Charged multivesicular body protein 6 (chmp6) in Danio rerio [Q503V0]

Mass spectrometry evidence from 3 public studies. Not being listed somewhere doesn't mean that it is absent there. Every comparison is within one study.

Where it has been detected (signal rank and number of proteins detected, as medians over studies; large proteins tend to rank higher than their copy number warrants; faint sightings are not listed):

  embryo — rank 1700 of 7700 (1 study)
  larval trunk — rank 1900 of 5700 (1 study)
  liver — rank 3400 of 5200 (1 study)